# Schizosaccharomyces pombe nop2, 25S rRNA (cytosine-C(5))-methyltransferase nop2

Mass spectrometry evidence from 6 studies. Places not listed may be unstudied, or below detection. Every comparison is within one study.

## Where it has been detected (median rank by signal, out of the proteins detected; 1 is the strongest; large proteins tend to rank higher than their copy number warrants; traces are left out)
- cultured cells	no. 760 of 2400 (4 studies, 540 to 1200)

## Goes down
- Schizosaccharomyces pombe whole-cell lysates | phosphate-free medium for 4 h vs before starvation | 1.3x
- Schizosaccharomyces pombe whole-cell lysates | phosphate-free medium for 8 h vs before starvation | 1.4x

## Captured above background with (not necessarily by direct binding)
- anti-GFP pull-downs from fission yeast cells | Hap2-GFP pull-down vs untagged control | 3.4x (n=3)